**purF Amidophosphoribosyltransferase in Pseudomonas aeruginosa [Q51342]**

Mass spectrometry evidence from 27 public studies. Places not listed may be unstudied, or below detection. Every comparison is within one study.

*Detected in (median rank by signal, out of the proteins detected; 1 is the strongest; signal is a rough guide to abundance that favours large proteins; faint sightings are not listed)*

- cultured cells (Pseudomonas aeruginosa with Pseudomonas phage WCHPA-P1) [no. 220 of 3400 (1 study)]
- cultured cells (Pseudomonas aeruginosa with Pseudomonas phage phiKZ) [no. 270 of 3000 (2 studies, 220 to 320)]
- cultured cells [no. 400 of 2300 (19 studies, middle half 320 to 490)]
- intracellular in epithelial cells (Pseudomonas aeruginosa with Homo sapiens) [no. 650 of 4200 (1 study)]
- cultured cells (Pseudomonas aeruginosa with Achromobacter xylosoxidans) [no. 430 of 840 (1 study)]
- pellicle biofilm [no. 1100 of 1800 (1 study)]

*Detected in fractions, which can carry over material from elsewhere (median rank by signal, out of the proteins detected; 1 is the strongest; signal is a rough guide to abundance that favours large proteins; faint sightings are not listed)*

- cultured cells, extracellular vesicles [no. 230 of 1500 (2 studies, 200 to 260)]
- cultured cells, soluble fraction [no. 340 of 2200 (1 study)]
- cultured cells, cell surface [no. 260 of 930 (1 study)]
- cultured cells, membranes [no. 690 of 3600 (1 study)]

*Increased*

- nutrient-replete growth vs 48 h nitrogen starvation, in Pseudomonas aeruginosa UCBPP-PA14 cells in MOPS minimal medium: 2.3-fold (n=4)

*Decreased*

- SsoPox W263I lactonase vs inactive SsoPox 5A8, in Pseudomonas aeruginosa PA14 cultures: 2.8-fold (n=4)
- GcL lactonase vs inactive SsoPox 5A8, in Pseudomonas aeruginosa PA14 cultures: 2.9-fold (n=4)
- SsoPox W263I plus GcL lactonases vs inactive SsoPox 5A8, in Pseudomonas aeruginosa PA14 cultures: 2.4-fold (n=4)